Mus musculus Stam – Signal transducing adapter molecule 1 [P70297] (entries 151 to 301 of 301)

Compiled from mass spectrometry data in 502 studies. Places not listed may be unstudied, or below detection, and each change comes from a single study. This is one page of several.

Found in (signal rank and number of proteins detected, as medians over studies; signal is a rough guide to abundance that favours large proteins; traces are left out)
MH22a cells: rank 3000 of 6300 (1 study)
hepatoma cells: rank 3500 of 8600 (1 study)
somites: rank 3400 of 7800 (1 study)
heart left ventricle: rank 2600 of 4600 (2 studies, 2400 to 2800)
retinal progenitor cells: rank 2700 of 4700 (1 study)
peritoneal macrophages: rank 3200 of 6800 (1 study)
cortical GFP-negative cells: rank 2700 of 4700 (1 study)
cancer-associated fibroblasts: rank 2900 of 5500 (1 study)
right ventricle: rank 2800 of 5100 (1 study)
glomerulus: rank 2900 of 5300 (2 studies, 2700 to 3000)
spleen: rank 3600 of 8100 (7 studies, 2500 to 4500)
blastocyst: rank 2700 of 4400 (3 studies, 2200 to 3800)
blood progenitor cells: rank 3700 of 8300 (1 study)
glomerular endothelial cells: rank 2600 of 4000 (1 study)
thymus: rank 3600 of 7800 (3 studies, 2300 to 3900)
small intestine: rank 3200 of 6000 (2 studies, 2000 to 4300)
distal colon: rank 3200 of 6000 (1 study)
gastruloids: rank 2700 of 4400 (1 study)
kidney medullary cells: rank 2700 of 4200 (1 study)
cortical astrocytes: rank 3400 of 6500 (1 study)
left ventricle: rank 3000 of 5100 (2 studies, 2700 to 3200)
alveolar type 2 cells: rank 2500 of 3700 (1 study)
sublingual gland: rank 2600 of 3900 (1 study)
submandibular gland: rank 2600 of 3900 (1 study)
IMG microglial cells: rank 3700 of 7700 (2 studies, 3200 to 4200)
bone marrow-derived macrophages: rank 3300 of 6200 (7 studies, 1900 to 3500)
kidney glomerulus: rank 3900 of 8800 (1 study)
Th17 cells: rank 3300 of 6000 (1 study)
adipose tissue: rank 3400 of 6500 (1 study)
embryonic stem cells: rank 3200 of 5600 (15 studies, middle half 2100 to 3200)
heart: rank 3000 of 4800 (11 studies, middle half 2400 to 3200)
circle of Willis: rank 2700 of 4000 (1 study)
cardiac outflow tract: rank 3400 of 6200 (1 study)
Pfa1 cells: rank 2800 of 4100 (1 study)
proximal colon: rank 3300 of 5900 (1 study)
epididymal white adipose tissue: rank 3200 of 5500 (4 studies, 1900 to 3400)
lung neutrophils: rank 2800 of 4200 (1 study)
hematopoietic progenitor cells: rank 3500 of 6600 (1 study)
RAW264.7 cells: rank 2900 of 4500 (2 studies, 1600 to 4200)
T cells: rank 3600 of 6800 (2 studies)
ileum: rank 3400 of 6100 (1 study)
mIMCD3 cells: rank 3300 of 5400 (1 study)
Th2 cells: rank 3800 of 7200 (1 study)
forebrain excitatory neurons: rank 3100 of 4700 (1 study)
round spermatids: rank 3500 of 6100 (2 studies, 2800 to 4200)
Paneth cells: rank 3000 of 4600 (1 study)
splenic red pulp macrophages: rank 3600 of 6400 (1 study)
colon epithelium (Mus musculus with Citrobacter rodentium): rank 3600 of 6300 (1 study)
Paneth cells (Mus musculus with Salmonella enterica): rank 3100 of 4600 (1 study)
spermatogonia: rank 3900 of 7300 (1 study)
subcutaneous white adipose tissue: rank 3600 of 6100 (3 studies, 2300 to 3900)
immortalized bone marrow-derived macrophages: rank 3300 of 4900 (2 studies, 2200 to 4300)
embryo: rank 3700 of 5700 (1 study)
CGR8 cells: rank 3800 of 6000 (1 study)
head: rank 3800 of 5800 (1 study)
preosteoclasts: rank 3800 of 5600 (1 study)
MIN6 cells: rank 4600 of 8300 (1 study)
activated B cells: rank 4500 of 7800 (2 studies, 4300 to 4800)
AML cells: rank 3900 of 5600 (1 study)
posterior presomitic mesoderm: rank 4500 of 7400 (1 study)
femur: rank 4200 of 6200 (1 study)
spinal cord macrophages: rank 4800 of 8400 (1 study)
Hepa 1-6 cells: rank 4700 of 7800 (1 study)
NSC-34 cells: rank 4300 of 6300 (1 study)
tenocytes: rank 4300 of 6200 (1 study)
cytotoxic T cells: rank 4500 of 6800 (2 studies, 4500 to 4600)
MutuDC cells: rank 4400 of 6400 (1 study)
CD4+ T cells: rank 4800 of 7500 (2 studies, 4700 to 4900)
lymph node T cells: rank 4800 of 7000 (1 study)
thoracic aorta: rank 5200 of 7900 (1 study)
anterior presomitic mesoderm: rank 5200 of 7500 (1 study)

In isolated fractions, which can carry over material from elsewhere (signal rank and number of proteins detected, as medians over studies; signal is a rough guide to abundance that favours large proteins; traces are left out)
dermal microvascular endothelial cells, extracellular vesicles: rank 480 of 3300 (1 study)
kidney, nuclear extract: rank 780 of 7200 (1 study)
hippocampus, cytosol: rank 980 of 7800 (1 study)
8661 pancreatic cancer cells, culture medium: rank 570 of 2600 (1 study)
lung, nuclear extract: rank 980 of 7400 (1 study)
cerebral cortex, cytosol: rank 1100 of 8200 (1 study)
cortical neuron neurites, neurites: rank 850 of 4500 (1 study)
brain, synaptic vesicles: rank 700 of 3100 (1 study)
9091 pancreatic cancer cells, culture medium: rank 670 of 2700 (1 study)
inferior colliculus, synaptosome-enriched P2 fraction: rank 950 of 4700 (1 study)
liver, nuclear extract: rank 1200 of 6500 (1 study)
cerebral cortex, synaptoneurosomes: rank 1400 of 8600 (1 study)
cerebral cortex, synaptosomes: rank 1300 of 6400 (2 studies)
brain and spinal cord, myelin: rank 1100 of 4400 (1 study)
brain microvessels, microvascular fragments: rank 1600 of 9100 (1 study)
hippocampus, synaptosomes: rank 1400 of 6400 (2 studies, 1300 to 1500)
striatum, synaptosomes: rank 1700 of 7800 (1 study)
cortical neuron soma, soma: rank 1500 of 5800 (1 study)

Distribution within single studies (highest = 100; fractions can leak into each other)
cultured microglia 100, BV-2 cells 47, microglia 42
brain 100, kidney 52, liver 46
brain 100, kidney 79, liver 61, small intestine 44, down to bone marrow 13
dorsal spinal cord 100, sciatic nerve 82, dorsal root ganglion 49, paw skin 38
fractions of neural stem cells: cytosol 100, whole 81, nucleus 25
fractions of 4T1 cells: small extracellular vesicles 100, large extracellular vesicles 41, blebbisomes 31, 2800 g pellet 27, down to motile vesicles 24

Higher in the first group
blastocysts from C57BL/6J female x PWK/PhJ male mice, cultured in vitro from 8-cell embryos vs full-grown oocytes of C57BL/6J female mice; blastocyst vs full-grown oocyte: quantified only in Blastocyst (n=2)
heart tissue of mice; heterozygous Chchd10 mutant knock-in vs wild type: 1.4× (n=4)
heart tissue of mice; Barth syndrome model vs wild type, both given solvent: 3.8× (n=3)
neutrophils differentiated from mouse Hoxb8 cells for 4 days vs mouse Hoxb8 cell-derived progenitors, before differentiation; day 4 neutrophils vs day 0 progenitors, control cells: 1.7× (n=3)
cytoplasmic fraction of livers from 3-month-old C57BL/6 mice; hepatocyte-specific Atg7 knockout vs control: 1.6×
allograft tumors of mouse melanoma cells grown in C57BL/6 mice; Ndufs4 knockout vs non-targeting control: 1.3× (n=4)
oocyte-like cells (mini-oocytes) induced in culture from mouse embryonic stem cells vs fully grown oocytes collected from ovaries of mice; 4F mini-oocytes (day 21) vs in vivo fully grown oocytes: 2.8× (n=3)
oocyte-like cells (mini-oocytes) induced in culture from mouse embryonic stem cells vs fully grown oocytes collected from ovaries of mice; 8F mini-oocytes (day 21) vs in vivo fully grown oocytes: 2.6× (n=3)
pancreatic islets of female mice; beta-cell Vps41 knockout vs floxed control: 1.6× (n=3)
sorted male germ cells from mouse testis; round spermatids vs late diplotene spermatocytes: 1.6× (n=3)

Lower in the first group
cytoplasmic fraction of bone marrow cells from INR leukemic mice co-cultured with bone marrow endothelial cells; Compound 27 Elovl1 inhibitor (5 days) vs vehicle: 1.7× (n=3)
CD8+ T cells from wild-type mice; CD3/CD28 stimulation for 48 h vs not stimulated, Foxk1 knockout: 1.5× (n=4)
decellularized extracellular matrix of colon from mice; DSS colitis day 38 vs healthy: 2.5× (n=5)
decellularized extracellular matrix of colon from mice; DSS colitis day 80 vs healthy: 2.8× (n=5)
EpCAM+ colonic epithelial cells sorted from distal colon of C57BL/6 mice; wild-type C. rodentium-attached cells (6 dpi) vs uninfected: 1.7× (n=3)
EpCAM+ colonic epithelial cells sorted from distal colon of C57BL/6 mice; CRM12 C. rodentium-attached cells (6 dpi) vs uninfected: 1.6× (n=3)
cultured mouse cells with mutant ZNG1 vs cultured mouse cells with wild-type ZNG1; ZNG1 mutant vs wild type, both with Beng50: 1.5× (n=4)
mouse embryonic fibroblasts and early iPSC colonies during reprogramming with Yamanaka factors; day 3 vs day 0 of reprogramming, wild-type: 1.6× (n=3)
mouse embryonic stem cells (E14TG2a) differentiated towards epiblast-like cells; 48 h of epiblast-like cell induction vs untreated: 1.8× (n=4)
mouse E14Tg2a embryonic stem cells; serum/LIF steady state vs 2iL ground state: 1.6× (n=3)
mouse E14Tg2a embryonic stem cells; 2iL to serum/LIF for 3 days vs 2iL: 1.9× (n=3)
mouse E14Tg2a embryonic stem cells; 2iL to serum/LIF for 7 days vs 2iL: 2.3× (n=3)
quiescent primary lung fibroblasts from mice, grown to confluence in culture; 32 °C vs 37 °C, both in 350 mOsm/l medium: 1.4× (n=2)
mouse MH22a hepatoma cells; tirapazamine-resistant subline (kept in 5 µM tirapazamine) vs parental line: 1.3× (n=3)
oocytes isolated from mouse ovaries; postnatal day 15 vs day 10: 7.4× (n=6)
primary hepatocytes isolated from liver of adult male C57BL/6NTac mice and 2D-cultured vs liver of adult male C57BL/6NTac mice; 24 h 2D culture of primary hepatocytes vs whole liver: 2× (n=8)

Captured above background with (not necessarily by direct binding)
streptavidin pull-downs of V5-FZD4-BioID from mouse bEnd.3 brain endothelial cells vs streptavidin pull-downs of GFP-BioID from mouse bEnd.3 brain endothelial cells; FZD4-BioID pull-down vs GFP-BioID pull-down: 7.2× (n=2)
streptavidin pull-downs from brainstem of adult mice; TH-Cre;Rosa26-TurboID biotinylated-protein pull-down vs wild-type without TurboID: quantified only in TurboID mice (n=3)
streptavidin pull-downs of biotin-tetrazine clicked proteins from mouse DC2.4 dendritic cells; 10 µM sterculic acid vs vehicle, no LPS: 6.4× (n=3)
streptavidin pull-downs of biotin-tetrazine clicked proteins from mouse DC2.4 dendritic cells; 10 µM sterculic acid vs vehicle, both after 100 ng/mL LPS for 24 h: 6.7× (n=3)
anti-GR chromatin pull-downs from liver of mice on a high-fat diet vs anti-IgG chromatin pull-downs from liver of mice on a high-fat diet; GR ChIP vs IgG ChIP, high-fat diet: quantified only in HF GR (n=3)
streptavidin pull-downs from medial forebrain bundle of adult mice with APEX2 expressed in dopaminergic neurons; APEX2 labeling vs APEX2-negative control: quantified only in MFB APEX2 (n=4)
anti-HA lysosome immunoprecipitates from mouse Neuro-2a neuroblastoma cells; TMEM192-3xHA anti-HA LysoIP vs untagged background, cells without human APOE: 11× (n=3)
anti-HA lysosome immunoprecipitates from mouse Neuro-2a neuroblastoma cells; TMEM192-3xHA anti-HA LysoIP vs untagged background, cells expressing human APOE4: 15× (n=3)
anti-CHD1 pull-downs of crosslinked chromatin from mouse prostate adenocarcinoma epithelial cells vs anti-IgG pull-downs of crosslinked chromatin from mouse prostate adenocarcinoma epithelial cells; CHD1 antibody pull-down vs IgG control pull-down: quantified only in CHD1 RIME (n=2)
streptavidin pull-downs from sternocleidomastoid muscle of biotin-injected mice; neurofascin-155-TurboID proximity labelling vs no-TurboID control: quantified only in Nfasc-TurboID (n=2)
streptavidin pull-downs from striatum of adult mice with APEX2 expressed in dopaminergic neurons; APEX2 labeling vs APEX2-negative control: quantified only in Str APEX2 (n=4)
streptavidin pull-downs of APEX2-biotinylated proteins from the striatum of adult mice with Anxa1-Cre-targeted dopamine axons; Anxa1-Cre APEX2 pull-down vs Cre-negative control, Lrrk2 G2019S vehicle: 17× (n=3)
streptavidin pull-downs of APEX2-biotinylated proteins from the substantia nigra pars compacta of adult mice with Anxa1-Cre-targeted dopamine neurons; Anxa1-Cre APEX2 pull-down vs Cre-negative control, Lrrk2 G2019S vehicle: 17× (n=3)
streptavidin pull-downs from ventral midbrain of adult mice with APEX2 expressed in dopaminergic neurons; APEX2 labeling vs APEX2-negative control: quantified only in VM APEX2 (n=4)

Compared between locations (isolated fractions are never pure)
extracellular vesicles from mouse 4T1 breast cancer cells; MoVes vs small EVs: 3.6× lower (n=3)
extracellular vesicles from mouse 4T1 breast cancer cells; MoVes vs large EVs: 1.9× lower (n=3)
Mus musculus bone marrow monocytes; CD11b-high vs CD11b-low precursors, both from control mice: 1.7× higher (n=4)
Mus musculus; isolated brain endothelial cells vs full brain tissue: 2.1× lower (n=4)
Mus musculus; cTECs vs mTECs: 1.4× higher (n=3)
Mus musculus; dorsal spinal cord vs dorsal root ganglia: 2× higher (n=6)
Mus musculus; kidney vs brain: 1.9× lower (n=2)
Mus musculus nuclear extract; kidney vs liver, ZT4: 1.9× higher (n=3)
Mus musculus nuclear extract; kidney vs liver, ZT7: 1.6× higher (n=3)
Mus musculus; liver vs brain: 2.2× lower (n=2)
mouse neural stem cells; nucleus vs whole cell input: 3.2× lower (n=4)
mouse neural stem cells; nucleus vs cytosol: 4.1× lower (n=4)

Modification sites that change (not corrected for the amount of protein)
S156 phosphorylation (P70297): ULK1/ULK2 double knockout mouse embryonic fibroblasts; HBSS starvation (1 h) vs fed DMEM, in ULK1-re-expressing cells: 1.6× higher (n=5)
S156 phosphorylation (P70297): cultured hippocampal neurons from mouse embryos (DIV21); high KCl (56 mM, 5 min) vs low KCl (5.6 mM, 5 min): 1.7× lower (n=4)
S156 phosphorylation (P70297): hippocampus of adult male C57BL/6N mice; pilocarpine-induced status epilepticus vs mock treatment, both 4 h after, diazepam given to both: 1.5× lower (n=4)
Y198 phosphotyrosine (P70297): mouse NMuMG mammary epithelial cells stably expressing the indicated construct; Fgfr2 lacking exon 18 vs full-length Fgfr2: 1.8× lower (n=3)